## BP0988 – Exported protein, Bordetella pertussis

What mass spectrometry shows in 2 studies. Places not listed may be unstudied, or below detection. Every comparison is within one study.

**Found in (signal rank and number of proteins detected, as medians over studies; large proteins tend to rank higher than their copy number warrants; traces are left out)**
cultured cells  no. 640 of 2300 (1 study)

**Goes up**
iron-depleted vs iron-replete medium, wild type — Bordetella pertussis Tohama I cultured in Steiner-Scholte medium — quantified only in WT iron-depleted (n=4)

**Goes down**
hfq deletion vs wild type, both in iron-depleted medium — Bordetella pertussis Tohama I cultured in Steiner-Scholte medium — quantified only in WT iron-depleted (n=4)